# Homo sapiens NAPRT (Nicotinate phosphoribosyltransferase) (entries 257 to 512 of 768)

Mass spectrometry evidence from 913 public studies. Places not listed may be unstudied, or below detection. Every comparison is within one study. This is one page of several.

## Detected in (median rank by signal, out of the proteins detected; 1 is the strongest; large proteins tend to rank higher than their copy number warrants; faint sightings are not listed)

• CD8+ T cells | no. 990 of 2100 (1 study)
• LS180 cells | no. 2300 of 11000 (1 study)
• HCT116 cells | no. 1700 of 5700 (29 studies, middle half 1300 to 2100)
• upper respiratory tract swabs (Homo sapiens with Severe acute respiratory syndrome coronavirus 2) | no. 760 of 1200 (1 study)
• prostate cancer organoids | no. 1800 of 7100 (1 study)
• gastric cancer cell lines | no. 1900 of 7500 (1 study)
• epidermis of skin equivalent | no. 1300 of 3700 (1 study)
• heart left ventricle | no. 1400 of 4300 (4 studies, 960 to 1900)
• air-liquid interface bronchial epithelial cultures (Homo sapiens with Rhinovirus C) | no. 960 of 1900 (1 study)
• right ventricle myocardium | no. 1100 of 2600 (1 study)
• oral squamous cell carcinoma | no. 1500 of 4600 (1 study)
• RKO cells | no. 1700 of 5600 (8 studies, middle half 1300 to 1800)
• lymph node | no. 1000 of 2000 (1 study)
• articular chondrocytes | no. 1900 of 7200 (1 study)
• mitral valve | no. 1200 of 3000 (1 study)
• adrenal medulla | no. 1100 of 2400 (1 study)
• skeletal muscle | no. 1100 of 2400 (12 studies, middle half 1000 to 1800)
• colorectal cancer organoids | no. 1800 of 6300 (2 studies, 1200 to 2400)
• left ventricle myocardium | no. 1200 of 2700 (2 studies, 1100 to 1300)
• HFFF2 cells | no. 1900 of 6700 (1 study)
• pancreatic neuroendocrine neoplasm | no. 1900 of 7000 (1 study)
• 451Lu cells | no. 1400 of 4000 (1 study)
• EBC-1 cells | no. 1900 of 7100 (1 study)
• carotid artery | no. 1100 of 2200 (1 study)
• oral squamous cell carcinoma tissue | no. 940 of 1700 (1 study)
• 3D intestinal model (Homo sapiens with Entamoeba histolytica) | no. 800 of 1200 (1 study)
• 22Rv1 cells | no. 1600 of 5100 (8 studies, middle half 1300 to 1900)
• exocrine pancreas | no. 1800 of 5800 (2 studies, 1600 to 1900)
• endothelial colony forming cells | no. 2100 of 8300 (1 study)
• monocyte-derived dendritic cells | no. 1100 of 2100 (1 study)
• SEM cells | no. 2100 of 8100 (1 study)
• induced regulatory T cells | no. 1400 of 3500 (1 study)
• keratinocytes | no. 1500 of 4200 (5 studies, 1200 to 2600)
• OKF6/TERT1 cells | no. 1500 of 4100 (1 study)
• GP2d cells | no. 1900 of 6700 (1 study)
• infrarenal aorta | no. 1100 of 2300 (1 study)
• hESC-derived organoids | no. 2000 of 7200 (1 study)
• NCI-H292 cells | no. 1100 of 2000 (1 study)
• RC-K8 cells | no. 2100 of 7800 (1 study)
• monocyte-derived mature dendritic cells (Homo sapiens with Human alphaherpesvirus 1) | no. 1500 of 3900 (1 study)
• TEX cells | no. 1900 of 6800 (1 study)
• epidermal keratinocytes | no. 1400 of 3400 (2 studies, 860 to 1900)
• type 1 skeletal muscle fibers | no. 1000 of 1900 (1 study)
• endometrium | no. 1500 of 4000 (1 study)
• COR-L24 cells | no. 2200 of 8500 (1 study)
• sperm | no. 1600 of 4500 (6 studies, 1000 to 3000)
• anus | no. 1200 of 2600 (1 study)
• H226 cells | no. 1300 of 3100 (1 study)
• bronchial epithelial cells | no. 1600 of 4600 (2 studies, 1300 to 1900)
• medulloblastoma | no. 2100 of 7700 (2 studies, 1300 to 2800)
• exocrine pancreas parenchyma | no. 1200 of 2500 (1 study)
• retina | no. 1500 of 4100 (2 studies, 1300 to 1700)
• OCI-Ly1 cells | no. 2100 of 7900 (1 study)
• breast | no. 1200 of 2600 (5 studies, 500 to 2700)
• interventricular septum | no. 1800 of 5400 (1 study)
• anterior lens capsule | no. 1800 of 5500 (1 study)
• meninges | no. 1300 of 2800 (2 studies, 1200 to 1400)
• colon organoids | no. 1400 of 3300 (3 studies, 500 to 3100)
• diffuse intrinsic pontine glioma cells | no. 860 of 1200 (1 study)
• MCF10A cells | no. 1800 of 5600 (7 studies, 800 to 2700)
• H9 embryonic stem cells | no. 1700 of 4600 (1 study)
• NALM-6 cells | no. 2200 of 8100 (1 study)
• adrenal gland | no. 2000 of 6300 (3 studies, 1100 to 2100)
• cancer-associated fibroblasts | no. 2000 of 6700 (2 studies, 1300 to 2800)
• thyroid gland | no. 1600 of 4100 (2 studies, 1500 to 1600)
• monocyte-derived mature dendritic cells (Homo sapiens with Human alphaherpesvirus 2) | no. 1500 of 3900 (1 study)
• SCC61 cells | no. 1400 of 3300 (1 study)
• BEAS-2B cells | no. 1800 of 5100 (2 studies, 1000 to 2500)
• synovial fibroblasts | no. 1900 of 6000 (1 study)
• SK-MEL-28 cells | no. 2600 of 11000 (1 study)
• pancreas | no. 1700 of 4500 (5 studies, 590 to 1800)
• myocardium | no. 1300 of 2800 (1 study)
• head and neck squamous cell carcinoma tumor | no. 2400 of 9200 (1 study)
• SKOV3-IP1 cells | no. 2000 of 6300 (1 study)
• NCI-H660 cells | no. 2400 of 9500 (1 study)
• perirhinal cortex | no. 1800 of 4900 (1 study)
• esophageal epithelium | no. 1300 of 2500 (1 study)
• giant cell tumor of bone cells | no. 2100 of 7000 (1 study)
• endothelial cells | no. 1700 of 4300 (1 study)
• right atrium | no. 1900 of 5200 (2 studies, 1700 to 2000)
• LS174T cells | no. 1800 of 4700 (2 studies, 1700 to 1800)
• PLB-985 cells | no. 2000 of 5900 (1 study)
• B cells | no. 1300 of 2400 (2 studies, 1100 to 1500)
• ECRF24 cells | no. 1500 of 3300 (1 study)
• ovarian clear cell carcinoma cells | no. 2000 of 6100 (1 study)
• KM12SM cells | no. 2100 of 6700 (1 study)
• skeletal muscle fibers | no. 1200 of 2200 (3 studies, 1100 to 1700)
• blastocyst | no. 2000 of 5800 (1 study)
• left ventricle | no. 1900 of 5000 (5 studies, 1500 to 2500)
• Hs 766T cells | no. 1400 of 2700 (1 study)
• bronchial epithelial cells (Homo sapiens with Severe acute respiratory syndrome coronavirus 2) | no. 1900 of 5400 (1 study)
• gastric tumor stroma | no. 1000 of 1500 (1 study)
• MOLM-13 cells | no. 2000 of 5800 (3 studies, 970 to 2100)
• HCT-15 cells | no. 2000 of 5900 (2 studies, 600 to 3500)
• proximal colon | no. 1000 of 1600 (1 study)
• SNU-423 cells | no. 2200 of 6600 (1 study)
• cardiac organoids | no. 1900 of 5200 (2 studies, 1500 to 2400)
• BJ-5ta cells | no. 2200 of 6400 (1 study)
• tonsil | no. 1600 of 3600 (2 studies, 1500 to 1800)
• melanoma tumor | no. 1400 of 2700 (1 study)
• pericytes | no. 2200 of 6500 (1 study)
• liver sinusoidal endothelial cells | no. 2200 of 6800 (1 study)
• MM6 cells | no. 2100 of 5900 (1 study)
• SW48 cells | no. 1600 of 3400 (1 study)
• lung alveoli | no. 1100 of 1700 (1 study)
• bronchial epithelial cells (Homo sapiens with Severe acute respiratory syndrome-related coronavirus) | no. 2000 of 5400 (1 study)
• fibroblasts (Homo sapiens with Murine respirovirus) | no. 2300 of 7300 (1 study)
• brain | no. 1900 of 4900 (4 studies, 1700 to 2400)
• bronchoalveolar lavage fluid | no. 1200 of 2000 (3 studies, 1200 to 1600)
• HFFF2 cells (Homo sapiens with Human betaherpesvirus 5) | no. 2300 of 6800 (1 study)
• MDA-MB-436 cells | no. 1100 of 1600 (1 study)
• myotubes | no. 1300 of 2100 (1 study)
• pericytes (Homo sapiens with Severe acute respiratory syndrome coronavirus 2) | no. 2200 of 6500 (1 study)
• HGEK-16 gingival keratinocytes (Homo sapiens with Aggregatibacter aphrophilus with Aggregatibacter actinomycetemcomitans) | no. 1600 of 3300 (1 study)
• fibroblastic foci | no. 1400 of 2700 (1 study)
• pericytes (Homo sapiens with Human immunodeficiency virus 1 with Severe acute respiratory syndrome coronavirus 2) | no. 2300 of 6500 (1 study)
• left atrium | no. 2000 of 5300 (1 study)
• N/TERT keratinocytes | no. 1900 of 4700 (1 study)
• metastatic pancreatic ductal adenocarcinoma tumor | no. 2400 of 7000 (1 study)
• H1944 cells | no. 1500 of 2700 (1 study)
• temporal lobe | no. 1700 of 3800 (1 study)
• HCC1937 cells | no. 1800 of 4100 (1 study)
• acute myeloid leukemia cells | no. 1900 of 4300 (1 study)
• brain endothelial cells | no. 2600 of 8500 (1 study)
• SCC13 cells | no. 1900 of 4400 (1 study)
• SiHa cells (Homo sapiens with Human papillomavirus type 16) | no. 1800 of 3900 (1 study)
• soleus muscle | no. 2000 of 4700 (2 studies, 1700 to 2300)
• temporal artery | no. 1900 of 4200 (1 study)
• entorhinal cortex | no. 2000 of 4800 (1 study)
• myoblasts | no. 1300 of 2000 (1 study)
• conventional CD4+ T cells | no. 1600 of 3000 (1 study)
• brain microvascular endothelial cells | no. 2000 of 4500 (4 studies, 1300 to 2100)
• kidney endothelial cells | no. 2700 of 8500 (1 study)
• HPAC cells | no. 1400 of 2400 (3 studies, 530 to 1500)
• MCF7 cells | no. 2100 of 5000 (11 studies, middle half 1800 to 2500)
• white matter | no. 2100 of 5200 (2 studies, 2000 to 2200)
• umbilical vein endothelial cells | no. 2200 of 5600 (4 studies, 1700 to 3000)
• olfactory mucosa | no. 1700 of 3300 (1 study)
• imBMEP-A cells | no. 1700 of 3500 (1 study)
• pancreatic islets | no. 2100 of 5200 (2 studies, 2000 to 2200)
• regulatory T cells | no. 1600 of 3100 (1 study)
• occipital artery | no. 1900 of 4200 (1 study)
• cerebral organoids | no. 2400 of 6500 (6 studies, 700 to 3100)
• left atrial appendage | no. 1400 of 2200 (1 study)
• Huh7 cells | no. 2500 of 7300 (8 studies, middle half 1900 to 3300)
• mammary xenograft tumor (Homo sapiens with Mus musculus) | no. 2700 of 8100 (1 study)
• CD4+ CAR-T cells | no. 2100 of 5100 (1 study)
• A431 cells | no. 2700 of 7900 (3 studies, 740 to 2700)
• MM.1S cells | no. 2400 of 6400 (6 studies, 1200 to 3400)
• type 2 skeletal muscle fibers | no. 1300 of 1900 (1 study)
• WM239A cells | no. 2600 of 7200 (1 study)
• olfactory bulb | no. 1700 of 3000 (2 studies, 1600 to 1800)
• HUVEC | no. 2600 of 7500 (4 studies, 1800 to 3000)
• dental pulp stem cells | no. 2000 of 4400 (1 study)
• A673 cells | no. 2400 of 5900 (2 studies, 950 to 3800)
• trophectoderm-like cells | no. 2800 of 8600 (1 study)
• HGEK-16 gingival keratinocytes (Homo sapiens with Aggregatibacter aphrophilus) | no. 1800 of 3300 (1 study)
• VM-Cub-1 cells | no. 1500 of 2400 (1 study)
• HGEK-16 gingival keratinocytes (Homo sapiens with Aggregatibacter actinomycetemcomitans) | no. 1800 of 3300 (1 study)
• A-498 cells | no. 2700 of 7400 (1 study)
• granulosa cells | no. 2400 of 5700 (1 study)
• trigeminal ganglion | no. 1500 of 2300 (1 study)
• heart | no. 2000 of 4200 (3 studies, 1400 to 2400)
• hepatic progenitor cells | no. 1800 of 3400 (1 study)
• nasal mucosa | no. 2000 of 4000 (1 study)
• Hs 578T cells | no. 2400 of 5600 (2 studies, 2100 to 2700)
• blood outgrowth endothelial cells | no. 2900 of 8300 (1 study)
• iPSC-derived cardiomyocytes | no. 2500 of 6400 (4 studies, 1500 to 4700)
• paraganglioma | no. 1900 of 3500 (1 study)
• colon cancer cells | no. 2500 of 6100 (1 study)
• spleen | no. 1800 of 3200 (1 study)
• D283 Med cells | no. 3100 of 9600 (1 study)
• femoral artery | no. 1900 of 3600 (1 study)
• brown adipocytes | no. 1800 of 3100 (1 study)
• skin-derived mast cells | no. 2100 of 4100 (1 study)
• cerebral cortex | no. 2500 of 6100 (2 studies, 2100 to 3000)
• substantia nigra | no. 2300 of 5200 (1 study)
• frontal cortex | no. 2400 of 5500 (2 studies, 2400 to 2500)
• A1847 cells | no. 2200 of 4400 (1 study)
• CD3+ T cells | no. 1800 of 3100 (1 study)
• BT40 cells | no. 2200 of 4600 (1 study)
• Caco-2 cells | no. 2300 of 4900 (6 studies, 650 to 3900)
• PL-21 cells | no. 2500 of 5700 (1 study)
• BxPC-3 cells | no. 1600 of 2400 (1 study)
• dermal lymphatic endothelial cells | no. 2200 of 4600 (1 study)
• kidney organoids | no. 2000 of 3800 (2 studies, 1900 to 2100)
• aortic endothelial cells | no. 2600 of 6100 (2 studies, 2500 to 2600)
• pleura | no. 2400 of 5500 (1 study)
• lung endothelial cells | no. 3000 of 8500 (1 study)
• cerebellum | no. 1900 of 3500 (2 studies, 1600 to 2300)
• cortical organoids | no. 2300 of 4700 (2 studies, 1400 to 3100)
• EOL-1 cells | no. 2500 of 5900 (1 study)
• prostate cancer cells | no. 3000 of 8400 (2 studies, 1800 to 4300)
• KURAMOCHI cells | no. 2400 of 5100 (1 study)
• AC16 cells | no. 2700 of 6500 (2 studies)
• limbal epithelial stem cells | no. 2100 of 4100 (1 study)
• iPS cells | no. 2800 of 7100 (2 studies, 2700 to 2900)
• DAOY cells | no. 2600 of 5900 (2 studies, 2300 to 2900)
• RS4;11 cells | no. 2600 of 5800 (1 study)
• BT-549 cells | no. 2800 of 7000 (3 studies, 2600 to 4000)
• skin fibroblasts | no. 2600 of 5700 (3 studies, 2200 to 2900)
• HGEK-16 gingival keratinocytes | no. 1900 of 3100 (1 study)
• dermal microvascular endothelial cells | no. 2800 of 6700 (2 studies, 1500 to 4100)
• AGS cells | no. 2500 of 5300 (3 studies, 2200 to 2600)
• CD8+ CAR-T cells | no. 2800 of 6400 (1 study)
• OPM-2 cells | no. 3100 of 8100 (1 study)
• HaCaT cells (Homo sapiens with Human alphaherpesvirus 1) | no. 2800 of 6600 (1 study)
• craniopharyngioma | no. 2500 of 5300 (1 study)
• HPDE cells | no. 1800 of 2500 (1 study)
• RD cells | no. 2500 of 5100 (1 study)
• DKFZ-BT40 cells | no. 2600 of 5600 (1 study)
• cardiac endothelial cells | no. 3200 of 8400 (1 study)
• Caco-2 cells (Homo sapiens with Severe acute respiratory syndrome coronavirus 2) | no. 2500 of 5100 (4 studies, 1200 to 3000)
• fibroblasts | no. 2900 of 6800 (3 studies, 2400 to 3700)
• K562 cells | no. 2700 of 5900 (19 studies, middle half 1900 to 3200)
• T cells | no. 2100 of 3500 (4 studies, 670 to 3100)
• NIH:OVCAR-3 cells | no. 2500 of 4900 (1 study)
• embryonic stem cells | no. 3100 of 7200 (3 studies, 1900 to 4500)
• lung microvascular endothelial cells | no. 2400 of 4600 (1 study)
• high-grade glioma | no. 2400 of 4600 (1 study)
• KM12L4a cells | no. 2700 of 5600 (1 study)
• 92-1 cells | no. 2000 of 2900 (1 study)
• T-ALL cells | no. 3100 of 7500 (1 study)
• HAP1 cells | no. 3100 of 7000 (12 studies, middle half 2000 to 3700)
• OMM2.5 cells | no. 2100 of 3400 (1 study)
• bone marrow plasma cells | no. 2600 of 4900 (2 studies, 2400 to 2700)
• SK-N-BE(2) cells | no. 3200 of 7600 (1 study)
• prefrontal cortex | no. 3400 of 8500 (1 study)
• HSC-6 cells | no. 2100 of 3200 (1 study)
• low-grade serous ovarian carcinoma cell lines | no. 2700 of 5500 (1 study)
• telencephalic organoids | no. 2800 of 5900 (1 study)
• Caki-2 cells | no. 2100 of 3300 (1 study)
• low-grade serous ovarian cancer cells | no. 2200 of 3400 (1 study)
• medulla oblongata | no. 2000 of 2900 (1 study)
• stem cell-derived cerebral organoids | no. 2800 of 5600 (1 study)
• hippocampus | no. 2600 of 4700 (2 studies, 2300 to 2900)
• Ishikawa cells | no. 2800 of 5400 (2 studies, 1800 to 3800)
• SNU-387 cells | no. 3000 of 6300 (2 studies, 3000 to 3100)
• CA1 region of hippocampus | no. 2800 of 5300 (1 study)
• mammary epithelial and breast cancer cell lines | no. 2500 of 4300 (1 study)
• MEL202 R625G-DEG cells | no. 3500 of 7900 (1 study)
• HL-60 cells | no. 3000 of 5700 (1 study)
• bone marrow mesenchymal stromal cells | no. 3000 of 5800 (1 study)
• MDA-MB-231 cells | no. 3200 of 6600 (11 studies, middle half 2500 to 4100)
• hCMEC/D3 cells | no. 2900 of 5500 (2 studies, 2000 to 3900)
• cultured adipocytes | no. 3100 of 6000 (1 study)
• hepatocyte-like cells | no. 2300 of 3300 (1 study)
• urothelial tumoroids | no. 2500 of 3800 (1 study)
• SW620 cells | no. 3300 of 6800 (3 studies, 1900 to 3500)
• Huh7 cells (Homo sapiens with SARS coronavirus) | no. 3200 of 6500 (1 study)
• urothelial cells | no. 3500 of 7500 (1 study)
• urothelial cells (Homo sapiens with BK polyomavirus) | no. 3500 of 7500 (1 study)
• brainstem | no. 2500 of 4000 (1 study)
• iPSC-derived neurons | no. 3700 of 8200 (2 studies, 3400 to 4000)
• H4 neuroglioma cells | no. 2400 of 3500 (1 study)
• SK-MEL-239 cells | no. 2800 of 4700 (1 study)